== Os06g0306300 Peroxidase in Oryza sativa ==

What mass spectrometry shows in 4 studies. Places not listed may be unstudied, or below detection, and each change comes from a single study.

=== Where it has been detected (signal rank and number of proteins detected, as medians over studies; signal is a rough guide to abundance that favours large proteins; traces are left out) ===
• seedling  #1300 of 4200 (1 study)
• leaf  #1200 of 3300 (2 studies, 300 to 2100)
• shoot  #2800 of 4300 (1 study)
• shoot (Oryza sativa with Rhizoctonia solani)  #2900 of 4300 (1 study)

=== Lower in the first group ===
• leaves of greenhouse-grown Oryza sativa cv. Nipponbare plants | Schizotetranychus oryzae infestation vs control | 2.1x (n=3)